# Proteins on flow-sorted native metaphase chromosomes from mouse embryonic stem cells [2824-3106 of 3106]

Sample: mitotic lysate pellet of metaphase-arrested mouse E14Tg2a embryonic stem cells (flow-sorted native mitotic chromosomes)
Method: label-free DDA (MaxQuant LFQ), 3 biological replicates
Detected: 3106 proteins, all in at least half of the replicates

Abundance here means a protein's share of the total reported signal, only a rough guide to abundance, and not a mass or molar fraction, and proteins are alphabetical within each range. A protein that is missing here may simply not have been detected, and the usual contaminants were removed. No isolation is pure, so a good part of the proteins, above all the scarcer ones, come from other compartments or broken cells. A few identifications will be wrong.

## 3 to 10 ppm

| gene | accession | protein | annotated in |
| --- | --- | --- | --- |
| Abcg2 | Q7TMS5 | Broad substrate specificity ATP-binding cassette transporter ABCG2 | cell membrane and apical cell membrane |
| Acat1 | Q8QZT1 | Acetyl-CoA acetyltransferase, mitochondrial | mitochondrion |
| Acot7 | Q91V12 | Cytosolic acyl coenzyme A thioester hydrolase | cytoplasm and cytosol |
| Acsl1 | P41216 | Long-chain-fatty-acid--CoA ligase 1 | mitochondrion and peroxisome |
| Acsl4 | Q9QUJ7 | Long-chain-fatty-acid--CoA ligase 4 | mitochondrion and peroxisome |
| Adam17 | Q9Z0F8 | Disintegrin and metalloproteinase domain-containing protein 17 | cell membrane and secreted |
| Adh5 | P28474 | Alcohol dehydrogenase class-3 | cytoplasm |
| Ak1 | Q9R0Y5 | Adenylate kinase isoenzyme 1 | cytoplasm |
| Amotl2 | Q8K371 | Angiomotin-like protein 2 | recycling endosome and cytoplasm |
| Anapc7 | Q9WVM3 | Anaphase-promoting complex subunit 7 | cytoplasm and cytoskeleton |
| Ankzf1 | Q80UU1 | tRNA endonuclease ANKZF1 | cytoplasm |
| Ap1m2 | Q9WVP1 | AP-1 complex subunit mu-2 | Golgi and cytoplasmic vesicle |
| Arhgap17 | Q3UIA2 | Rho GTPase-activating protein 17 | membrane and cytoplasm |
| Atox1 | O08997 | Copper transport protein ATOX1 |  |
| Babam2 | Q8K3W0 | BRISC and BRCA1-A complex member 2 | cytoplasm and nucleus |
| Bag1 | Q60739 | BAG family molecular chaperone regulator 1 | nucleus and cytoplasm |
| Brat1 | Q8C3R1 | Integrator complex assembly factor BRAT1 | nucleus and cytoplasm |
| Brca1 | P48754 | Breast cancer type 1 susceptibility protein homolog | nucleus and chromosome |
| Capn5 | O08688 | Calpain-5 |  |
| Ccdc12 | Q8R344 | Coiled-coil domain-containing protein 12 |  |
| Ccz1 | Q8C1Y8 | Vacuolar fusion protein CCZ1 homolog | lysosome |
| Cdc45 | Q9Z1X9 | Cell division control protein 45 homolog | nucleus |
| Cdh3 | P10287 | Cadherin-3 | cell membrane |
| Cdk4 | P30285 | Cyclin-dependent kinase 4 | cytoplasm and nucleus |
| Celf1 | P28659 | CUGBP Elav-like family member 1 | nucleus and cytoplasm |
| Cenpb | P27790 | Major centromere autoantigen B | nucleus and chromosome |
| Cep70 | Q6IQY5 | Centrosomal protein of 70 kDa | cytoplasm and cytoskeleton |
| Cfdp1 | O88271 | Craniofacial development protein 1 | chromosome and centromere |
| Ciao1 | Q99KN2 | Probable cytosolic iron-sulfur protein assembly protein CIAO1 | cytoplasm |
| Ckb | Q04447 | Creatine kinase B-type | cytoplasm and cytosol |
| Clcn5 | Q9WVD4 | H(+)/Cl(-) exchange transporter 5 | Golgi and endosome membrane |
| Cndp2 | Q9D1A2 | Cytosolic non-specific dipeptidase | cytoplasm |
| Cnnm2 | Q3TWN3 | Metal transporter CNNM2 | cell membrane |
| Cntfr | O88507 | Ciliary neurotrophic factor receptor subunit alpha | cell membrane |
| Cog1 | Q9Z160 | Conserved oligomeric Golgi complex subunit 1 | Golgi |
| Cops4 | O88544 | COP9 signalosome complex subunit 4 | cytoplasm and nucleus |
| Cwc15 | Q9JHS9 | Spliceosome-associated protein CWC15 homolog | nucleus |
| Cyb5a | P56395 | Cytochrome b5 | endoplasmic reticulum and microsome membrane |
| Decr1 | Q9CQ62 | 2,4-dienoyl-CoA reductase [(3E)-enoyl-CoA-producing], mitochondrial | mitochondrion |
| Depdc1a | Q8CIG0 | DEP domain-containing protein 1A | nucleus |
| Dus1l | Q8C2P3 | tRNA-dihydrouridine(16/17) synthase [NAD(P)(+)]-like | cytoplasm and nucleus |
| Eif2b5 | Q8CHW4 | Translation initiation factor eIF2B subunit epsilon | cytoplasm and cytosol |
| Eif3j2 | Q66JS6 | Eukaryotic translation initiation factor 3 subunit J-B | cytoplasm |
| Eif5 | P59325 | Eukaryotic translation initiation factor 5 | cytoplasm |
| Eme1 | Q8BJW7 | Structure-specific endonuclease subunit EME1 | nucleus and nucleolus |
| Epb41l4a | P52963 | Band 4.1-like protein 4A | cytoplasm and cytoskeleton |
| Eps15l1 | Q60902 | Epidermal growth factor receptor substrate 15-like 1 | cell membrane and nucleus |
| Erc1 | Q99MI1 | ELKS/Rab6-interacting/CAST family member 1 | cytoplasm and cytoskeleton |
| Exoc7 | O35250 | Exocyst complex component 7 | cytoplasm and cytosol |
| Fam91a1 | Q3UVG3 | Protein FAM91A1 | Golgi and cytoplasmic vesicle |
| Fbln1 | Q08879 | Fibulin-1 | secreted and extracellular space |
| Fdft1 | P53798 | Squalene synthase | endoplasmic reticulum |
| Fdps | Q920E5 | Farnesyl pyrophosphate synthase | cytoplasm |
| Firrm | Q3TQQ9 | FIGNL1-interacting regulator of recombination and mitosis | chromosome and centromere |
| Fyttd1 | Q91Z49 | UAP56-interacting factor | nucleus and nucleoplasm |
| G2e3 | Q5RJY2 | G2/M phase-specific E3 ubiquitin-protein ligase | nucleus and nucleolus |
| Ganab | Q8BHN3 | Neutral alpha-glucosidase AB | endoplasmic reticulum and Golgi |
| Gbx2 | P48031 | Homeobox protein GBX-2 | nucleus |
| Gen1 | Q8BMI4 | Flap endonuclease GEN homolog 1 | nucleus |
| Ghdc | Q99J23 | GH3 domain-containing protein | endoplasmic reticulum and nucleus |
| Gldc | Q91W43 | Glycine dehydrogenase (decarboxylating), mitochondrial | mitochondrion |
| Glo1 | Q9CPU0 | Lactoylglutathione lyase |  |
| Gnpat | P98192 | Dihydroxyacetone phosphate acyltransferase | peroxisome |
| Gpbp1 | Q6NXH3 | Vasculin | nucleus |
| Grb2 | Q60631 | Growth factor receptor-bound protein 2 | nucleus and cytoplasm |
| Gsta4 | P24472 | Glutathione S-transferase A4 | cytoplasm |
| Hars2 | Q99KK9 | Histidine--tRNA ligase, mitochondrial | mitochondrion |
| Hgh1 | Q8C3I8 | Protein HGH1 homolog |  |
| Hprt1 | P00493 | Hypoxanthine-guanine phosphoribosyltransferase | cytoplasm |
| Iars2 | Q8BIJ6 | Isoleucine--tRNA ligase, mitochondrial | mitochondrion |
| Impa1 | O55023 | Inositol monophosphatase 1 | cytoplasm |
| Kctd20 | Q8CDD8 | BTB/POZ domain-containing protein KCTD20 | cytoplasm |
| Kif7 | B7ZNG0 | Kinesin-like protein KIF7 | cell projection and cilium |
| Klf13 | Q9JJZ6 | Krueppel-like factor 13 | nucleus |
| Klf4 | Q60793 | Krueppel-like factor 4 | nucleus and cytoplasm |
| Klhl7 | Q8BUL5 | Kelch-like protein 7 | nucleus and cytoplasm |
| Lamtor1 | Q9CQ22 | Ragulator complex protein LAMTOR1 | lysosome and late endosome membrane |
| Lancl1 | O89112 | Glutathione S-transferase LANCL1 | cytoplasm and cell membrane |
| Lefty2/Lefty1 | P57785 | Left-right determination factor 2 | secreted |
| Lemd3 | Q9WU40 | Inner nuclear membrane protein Man1 | nucleus |
| Lims1 | Q99JW4 | LIM and senescent cell antigen-like-containing domain protein 1 | cell junction and focal adhesion |
| Llgl1 | Q80Y17 | Lethal(2) giant larvae protein homolog 1 | early endosome membrane and Golgi |
| Maip1 | Q8BHE8 | m-AAA protease-interacting protein 1, mitochondrial | mitochondrion |
| Marchf7 | Q9WV66 | E3 ubiquitin-protein ligase MARCHF7 | cytoplasm |
| Mau2 | Q9D2X5 | MAU2 chromatid cohesion factor homolog | nucleus and nucleoplasm |
| Mcmbp | Q8R3C0 | Mini-chromosome maintenance complex-binding protein | nucleus |
| Med1 | Q925J9 | Mediator of RNA polymerase II transcription subunit 1 | nucleus |
| Mob1a/Mob1b | Q921Y0 | MOB kinase activator 1A |  |
| Mon2 | Q80TL7 | Protein MON2 homolog | early endosome membrane |
| Mrfap1 | Q9CQL7 | MORF4 family-associated protein 1 | nucleus and cytoplasm |
| Mrpl24 | Q9CQ06 | Large ribosomal subunit protein uL24m | mitochondrion |
| Mrpl58 | Q8R035 | Large ribosomal subunit protein mL62 | mitochondrion |
| Mrps16 | Q9CPX7 | Small ribosomal subunit protein bS16m | mitochondrion |
| Mrps17 | Q9CQE3 | Small ribosomal subunit protein uS17m | mitochondrion |
| Msh3 | P13705 | DNA mismatch repair protein Msh3 |  |
| Mtarc2 | Q922Q1 | Mitochondrial amidoxime reducing component 2 | mitochondrion and peroxisome |
| N4bp1 | Q6A037 | NEDD4-binding protein 1 | cytoplasm and cytosol |
| Nbn | Q9R207 | Nibrin | nucleus and chromosome |
| Nbr1 | P97432 | Next to BRCA1 gene 1 protein | cytoplasm and cytoplasmic vesicle |
| Ndufa2 | Q9CQ75 | NADH dehydrogenase [ubiquinone] 1 alpha subcomplex subunit 2 | mitochondrion |
| Ndufaf7 | Q9CWG8 | Protein arginine methyltransferase NDUFAF7, mitochondrial | mitochondrion |
| Nefh | P19246 | Neurofilament heavy polypeptide | cytoplasm and cytoskeleton |
| Nfyc | P70353 | Nuclear transcription factor Y subunit gamma | nucleus |
| Nkap | Q9D0F4 | NF-kappa-B-activating protein | nucleus |
| Nsmce3 | Q9CPR8 | Non-structural maintenance of chromosomes element 3 homolog | cytoplasm and nucleus |
| Nsrp1 | Q5NCR9 | Nuclear speckle splicing regulatory protein 1 | nucleus |
| Ntpcr | Q9CQA9 | Cancer-related nucleoside-triphosphatase homolog |  |
| Nup35 | Q8R4R6 | Nucleoporin NUP35 | nucleus and nuclear pore complex |
| Nup54 | Q8BTS4 | Nuclear pore complex protein Nup54 | nucleus and nuclear pore complex |
| Nynrin | Q5DTZ0 | Protein NYNRIN | membrane |
| Pafah1b1 | P63005 | Platelet-activating factor acetylhydrolase IB subunit beta | cytoplasm and cytoskeleton |
| Parvb | Q9ES46 | Beta-parvin | cell junction and focal adhesion |
| Pdgfra | P26618 | Platelet-derived growth factor receptor alpha | cell membrane and cell projection |
| Phf12 | Q5SPL2 | PHD finger protein 12 | nucleus |
| Phldb2 | Q8K1N2 | Pleckstrin homology-like domain family B member 2 | cytoplasm and membrane |
| Pip4k2c | Q91XU3 | Phosphatidylinositol 5-phosphate 4-kinase type-2 gamma | endoplasmic reticulum and cytoplasm |
| Piwil2 | Q8CDG1 | Piwi-like protein 2 | cytoplasm |
| Pnkp | Q9JLV6 | Bifunctional polynucleotide phosphatase/kinase | nucleus |
| Prkaca | P05132 | cAMP-dependent protein kinase catalytic subunit alpha | cytoplasm and cell membrane |
| Prr14 | Q7TPN9 | Proline-rich protein 14 | chromosome and nucleus |
| Prrc2b | Q7TPM1 | Protein PRRC2B |  |
| Psma6 | Q9QUM9 | Proteasome subunit alpha type-6 | cytoplasm and nucleus |
| Psmb4 | P99026 | Proteasome subunit beta type-4 | cytoplasm and nucleus |
| Ptpn21 | Q62136 | Tyrosine-protein phosphatase non-receptor type 21 | cytoplasm and cytoskeleton |
| Rabgap1 | A2AWA9 | Rab GTPase-activating protein 1 | cytoplasm and cytosol |
| Rap2c | Q8BU31 | Ras-related protein Rap-2c | cytoplasm and recycling endosome membrane |
| Rbmx2 | Q8R0F5 | RNA-binding motif protein, X-linked 2 | nucleus |
| Rdh11 | Q9QYF1 | Retinol dehydrogenase 11 | endoplasmic reticulum |
| Saal1 | Q9D2C2 | Protein SAAL1 | nucleus |
| Sacs | Q9JLC8 | Sacsin | cytoplasm |
| Scp2 | P32020 | Sterol carrier protein 2 | cytoplasm and peroxisome |
| Sec11a | Q9R0P6 | Signal peptidase complex catalytic subunit SEC11A | endoplasmic reticulum |
| Sec62 | Q8BU14 | Translocation protein SEC62 | endoplasmic reticulum |
| Selenof | Q9ERR7 | Selenoprotein F | endoplasmic reticulum |
| Sfmbt2 | Q5DTW2 | Scm-like with four MBT domains protein 2 | nucleus |
| Sgta | Q8BJU0 | Small glutamine-rich tetratricopeptide repeat-containing protein alpha | cytoplasm and nucleus |
| Skic8 | Q9ERF3 | Superkiller complex protein 8 | nucleus and cytoplasm |
| Slc25a15 | Q9WVD5 | Mitochondrial ornithine transporter 1 | mitochondrion |
| Slc35f2 | Q7TML3 | Solute carrier family 35 member F2 | membrane |
| Slx4ip | Q9D7Y9 | Protein SLX4IP |  |
| Smg8 | Q8VE18 | Nonsense-mediated mRNA decay factor SMG8 |  |
| Stk38 | Q91VJ4 | Serine/threonine-protein kinase 38 | nucleus and cytoplasm |
| Stn1 | Q8K2X3 | CST complex subunit STN1 | nucleus and chromosome |
| Taf10 | Q8K0H5 | Transcription initiation factor TFIID subunit 10 | nucleus |
| Taf5l | Q91WQ5 | TAF5-like RNA polymerase II p300/CBP-associated factor-associated factor 65 kDa subunit 5L | nucleus |
| Taok2 | Q6ZQ29 | Serine/threonine-protein kinase TAO2 | cytoplasmic vesicle membrane and cytoplasm |
| Tars1 | Q9D0R2 | Threonine--tRNA ligase 1, cytoplasmic | cytoplasm |
| Tax1bp1 | Q3UKC1 | Tax1-binding protein 1 homolog | cytoplasm and mitochondrion |
| Tbl2 | Q9R099 | Transducin beta-like protein 2 |  |
| Tbx3 | P70324 | T-box transcription factor TBX3 | nucleus |
| Tent2 | Q91YI6 | Poly(A) RNA polymerase GLD2 | cytoplasm and nucleus |
| Tfpi | O54819 | Tissue factor pathway inhibitor | secreted |
| Tmem165 | P52875 | Putative divalent cation/proton antiporter TMEM165 | Golgi |
| Tmem237 | Q3V0J1 | Transmembrane protein 237 | membrane and cell projection |
| Tp53bp1 | P70399 | TP53-binding protein 1 | nucleus and chromosome |
| Ttc3 | O88196 | E3 ubiquitin-protein ligase TTC3 | nucleus and cytoplasm |
| Ttc39b | Q8BYY4 | Tetratricopeptide repeat protein 39B |  |
| Txlna | Q6PAM1 | Alpha-taxilin |  |
| Ube2q1 | Q7TSS2 | Ubiquitin-conjugating enzyme E2 Q1 | nucleus and cell projection |
| Usp47 | Q8BY87 | Ubiquitin carboxyl-terminal hydrolase 47 | cytoplasm |
| Uxt | Q9WTZ0 | Protein UXT | cytoplasm and nucleus |
| Vac14 | Q80WQ2 | Protein VAC14 homolog | endosome membrane and microsome membrane |
| Vps16 | Q920Q4 | Vacuolar protein sorting-associated protein 16 homolog | late endosome membrane and lysosome |
| Vps29 | Q9QZ88 | Vacuolar protein sorting-associated protein 29 | cytoplasm and membrane |
| Vps33a | Q9D2N9 | Vacuolar protein sorting-associated protein 33A | cytoplasmic vesicle and late endosome membrane |
| Vps72 | Q62481 | Vacuolar protein sorting-associated protein 72 homolog | nucleus |
| Washc5 | Q8C2E7 | WASH complex subunit 5 | cytoplasm and cytosol |
| Xrn1 | P97789 | 5'-3' exoribonuclease 1 | cytoplasm |
| Yeats2 | Q3TUF7 | YEATS domain-containing protein 2 | nucleus |
| Zc3h14 | Q8BJ05 | Zinc finger CCCH domain-containing protein 14 | nucleus |
| Zkscan3 | Q91VW9 | Zinc finger protein with KRAB and SCAN domains 3 | nucleus and cytoplasm |
| Znf771 | Q8BJ90 | Zinc finger protein 771 | nucleus |

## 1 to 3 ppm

| symbol | protein id | description | annotated in |
| --- | --- | --- | --- |
| Acad10 | Q8K370 | Acyl-CoA dehydrogenase family member 10 |  |
| Acsf2 | Q8VCW8 | Medium-chain acyl-CoA ligase ACSF2, mitochondrial | mitochondrion |
| Actr6 | Q9D864 | Actin-related protein 6 | cytoplasm and cytoskeleton |
| Agpat5 | Q9D1E8 | 1-acyl-sn-glycerol-3-phosphate acyltransferase epsilon | endoplasmic reticulum and nucleus |
| Anapc2 | Q8BZQ7 | Anaphase-promoting complex subunit 2 |  |
| Arfgap2 | Q99K28 | ADP-ribosylation factor GTPase-activating protein 2 | cytoplasm and Golgi |
| Arid1b | E9Q4N7 | AT-rich interactive domain-containing protein 1B | nucleus |
| Arpc1a | Q9R0Q6 | Actin-related protein 2/3 complex subunit 1A | cytoplasm and cytoskeleton |
| Atg3 | Q9CPX6 | Ubiquitin-like-conjugating enzyme ATG3 | cytoplasm |
| Casz1 | Q9CWL2 | Zinc finger protein castor homolog 1 | nucleus |
| Cbr4 | Q91VT4 | 3-oxoacyl-[acyl-carrier-protein] reductase | mitochondrion |
| Ccar2 | Q8VDP4 | Cell cycle and apoptosis regulator protein 2 | nucleus and cytoplasm |
| Ccnh | Q61458 | Cyclin-H | nucleus |
| Cds2 | Q99L43 | Phosphatidate cytidylyltransferase 2 | endoplasmic reticulum |
| Cluh | Q5SW19 | Clustered mitochondria protein homolog | cytoplasm and cytoplasmic granule |
| Cops8 | Q8VBV7 | COP9 signalosome complex subunit 8 | cytoplasm and nucleus |
| Csnk1g3 | Q8C4X2 | Casein kinase I isoform gamma-3 | cytoplasm |
| Ctdp1 | Q7TSG2 | RNA polymerase II subunit A C-terminal domain phosphatase | nucleus and cytoplasm |
| Cth | Q8VCN5 | Cystathionine gamma-lyase | cytoplasm |
| Ctsl | P06797 | Procathepsin L | lysosome and apical cell membrane |
| Erp44 | Q9D1Q6 | Endoplasmic reticulum resident protein 44 | endoplasmic reticulum |
| Etnk1 | Q9D4V0 | Ethanolamine kinase 1 | cytoplasm |
| Exd2 | Q8VEG4 | Exonuclease 3'-5' domain-containing protein 2 | mitochondrion and nucleus |
| Fancd2 | Q80V62 | Fanconi anemia group D2 protein homolog | nucleus |
| Fbxl19 | Q6PB97 | F-box/LRR-repeat protein 19 |  |
| Fbxo5 | Q7TSG3 | F-box only protein 5 | nucleus and cytoplasm |
| FRRS1 | Q8K385 | Ferric-chelate reductase 1 | membrane |
| Gata4 | Q08369 | Transcription factor GATA-4 | nucleus |
| Got1 | P05201 | Aspartate aminotransferase, cytoplasmic | cytoplasm |
| Gsr | P47791 | Glutathione reductase, mitochondrial | mitochondrion and cytoplasm |
| Gys1 | Q9Z1E4 | Glycogen [starch] synthase, muscle |  |
| Isyna1 | Q9JHU9 | Inositol-3-phosphate synthase 1 | cytoplasm |
| Itprid2 | Q922B9 | Protein ITPRID2 | cytoplasm |
| Iws1 | Q8C1D8 | Protein IWS1 homolog | nucleus |
| Kat6a | Q8BZ21 | Histone acetyltransferase KAT6A | nucleus and nucleolus |
| Kctd5 | Q8VC57 | BTB/POZ domain-containing protein KCTD5 | cytoplasm and cytosol |
| Krit1 | Q6S5J6 | Krev interaction trapped protein 1 | cytoplasm and cytoskeleton |
| Lonp2 | Q9DBN5 | Lon protease homolog 2, peroxisomal | peroxisome |
| Map3k1 | P53349 | Mitogen-activated protein kinase kinase kinase 1 |  |
| Mcu | Q3UMR5 | Calcium uniporter protein, mitochondrial | mitochondrion |
| Me1 | P06801 | NADP-dependent malic enzyme | cytoplasm |
| Med15 | Q924H2 | Mediator of RNA polymerase II transcription subunit 15 | cytoplasm and nucleus |
| Med27 | Q9DB40 | Mediator of RNA polymerase II transcription subunit 27 | nucleus |
| Mipep | A6H611 | Mitochondrial intermediate peptidase | mitochondrion |
| Mix23 | Q8R3Q6 | Protein MIX23 |  |
| Mrpl43 | Q99N89 | Large ribosomal subunit protein mL43 | mitochondrion |
| Mrpl49 | Q9CQ40 | Large ribosomal subunit protein mL49 | mitochondrion |
| Mus81 | Q91ZJ0 | Structure-specific endonuclease subunit MUS81 | nucleus and nucleolus |
| Ncoa3 | O09000 | Nuclear receptor coactivator 3 | cytoplasm and nucleus |
| Nde1 | Q9CZA6 | Nuclear distribution protein nudE homolog 1 | cytoplasm and cytoskeleton |
| Ndufb9 | Q9CQJ8 | NADH dehydrogenase [ubiquinone] 1 beta subcomplex subunit 9 | mitochondrion |
| Nrdc | Q8BHG1 | Nardilysin | mitochondrion and cell projection |
| Nudcd1 | Q6PIP5 | NudC domain-containing protein 1 | cytoplasm and nucleus |
| Orc6 | Q9WUJ8 | Origin recognition complex subunit 6 | nucleus |
| Pck2 | Q8BH04 | Phosphoenolpyruvate carboxykinase [GTP], mitochondrial | mitochondrion |
| Pfas | Q5SUR0 | Phosphoribosylformylglycinamidine synthase | cytoplasm |
| Phrf1 | A6H619 | PHD and RING finger domain-containing protein 1 |  |
| Pigt | Q8BXQ2 | GPI-anchor transamidase component PIGT | endoplasmic reticulum |
| Polg | P54099 | DNA polymerase subunit gamma-1 | mitochondrion |
| Polr3g | Q6NXY9 | DNA-directed RNA polymerase III subunit RPC7 | nucleus and cytoplasm |
| Ppme1 | Q8BVQ5 | Protein phosphatase methylesterase 1 |  |
| Ppp2r5a | Q6PD03 | Serine/threonine-protein phosphatase 2A 56 kDa regulatory subunit alpha isoform | cytoplasm and nucleus |
| Ppwd1 | Q8CEC6 | Peptidylprolyl isomerase domain and WD repeat-containing protein 1 | nucleus |
| Prdm10 | Q3UTQ7 | PR domain zinc finger protein 10 | nucleus |
| Prkaa1 | Q5EG47 | 5'-AMP-activated protein kinase catalytic subunit alpha-1 | cytoplasm and nucleus |
| Prpsap1 | Q9D0M1 | Phosphoribosyl pyrophosphate synthase-associated protein 1 |  |
| Ptcd1 | Q8C2E4 | Pentatricopeptide repeat-containing protein 1, mitochondrial | mitochondrion |
| Pym1 | Q8CHP5 | Partner of Y14 and mago | cytoplasm and nucleus |
| Q8K2W9 | Q8K2W9 | Uncharacterized protein C14orf93 homolog | secreted |
| Rai1 | Q61818 | Retinoic acid-induced protein 1 | cytoplasm and nucleus |
| Ralb | Q9JIW9 | Ras-related protein Ral-B | cell membrane and midbody |
| Rap2b | P61226 | Ras-related protein Rap-2b | recycling endosome membrane |
| Rasgrp2 | Q9QUG9 | RAS guanyl-releasing protein 2 | cytoplasm and cytosol |
| Rbm12b2/Rbm12b1 | Q66JV4 | RNA-binding protein 12B-B |  |
| Rer1 | Q9CQU3 | Protein RER1 | Golgi |
| Rnf126 | Q91YL2 | E3 ubiquitin-protein ligase RNF126 | cytoplasm and nucleus |
| Rnmt | Q9D0L8 | mRNA cap guanine-N(7) methyltransferase | nucleus |
| Rps6ka3 | P18654 | Ribosomal protein S6 kinase alpha-3 | nucleus and cytoplasm |
| Rragc/Rragd | Q99K70 | Ras-related GTP-binding protein C | cytoplasm and nucleus |
| Rtn3 | Q9ES97 | Reticulon-3 | endoplasmic reticulum and Golgi |
| Rybp | Q8CCI5 | RING1 and YY1-binding protein | nucleus and cytoplasm |
| Ska3 | Q8C263 | SKA complex subunit 3 | cytoplasm and cytoskeleton |
| Slc27a2 | O35488 | Long-chain fatty acid transport protein 2 | endoplasmic reticulum and peroxisome |
| Slc35e1 | Q8CD26 | Solute carrier family 35 member E1 | membrane |
| Spag7 | Q7TNE3 | Sperm-associated antigen 7 | nucleus |
| Spata13 | Q5DU57 | Spermatogenesis-associated protein 13 | cytoplasm and cell projection |
| Stk35 | Q80ZW0 | Serine/threonine-protein kinase 35 | nucleus and nucleolus |
| Suds3 | Q8BR65 | Sin3 histone deacetylase corepressor complex component SDS3 | nucleus |
| Syne4 | Q8CII8 | Nesprin-4 | nucleus |
| Tacc3 | Q9JJ11 | Transforming acidic coiled-coil-containing protein 3 | cytoplasm and cytoskeleton |
| Taf5 | Q8C092 | Transcription initiation factor TFIID subunit 5 | nucleus |
| Tbp/Tbpl2 | P29037 | TATA-box-binding protein | nucleus |
| Terf1 | P70371 | Telomeric repeat-binding factor 1 | nucleus and chromosome |
| Thap11 | Q9JJD0 | THAP domain-containing protein 11 | nucleus and cytoplasm |
| Tm9sf4 | Q8BH24 | Transmembrane 9 superfamily member 4 | membrane and Golgi |
| Tmem43 | Q9DBS1 | Transmembrane protein 43 | endoplasmic reticulum and nucleus |
| Tpp2 | Q64514 | Tripeptidyl-peptidase 2 | cytoplasm and nucleus |
| Trim35 | Q8C006 | E3 ubiquitin-protein ligase TRIM35 | cytoplasm and nucleus |
| Trim8 | Q99PJ2 | E3 ubiquitin-protein ligase TRIM8 |  |
| Ttc4 | Q8R3H9 | Tetratricopeptide repeat protein 4 | nucleus and nucleoplasm |
| Tut4 | B2RX14 | Terminal uridylyltransferase 4 | nucleus and cytoplasm |
| Txndc5 | Q91W90 | Thioredoxin domain-containing protein 5 | endoplasmic reticulum |
| Txnrd1 | Q9JMH6 | Thioredoxin reductase 1, cytoplasmic | cytoplasm |
| Uap1l1 | Q3TW96 | UDP-N-acetylhexosamine pyrophosphorylase-like protein 1 |  |
| Ubap2 | Q91VX2 | Ubiquitin-associated protein 2 | nucleus and chromosome |
| Ubn1 | Q4G0F8 | Ubinuclein-1 | nucleus and nucleoplasm |
| Usp15 | Q8R5H1 | Ubiquitin carboxyl-terminal hydrolase 15 | cytoplasm and nucleus |
| Wdr83 | Q9DAJ4 | WD repeat domain-containing protein 83 | cytoplasm and lysosome |
| Wdr89 | Q9D0R9 | WD repeat-containing protein 89 |  |
| Zpr1 | Q62384 | Zinc finger protein ZPR1 | nucleus and cytoplasm |

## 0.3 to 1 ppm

| gene name | accession | protein | annotated in |
| --- | --- | --- | --- |
| Strn4 | P58404 | Striatin-4 | cytoplasm and membrane |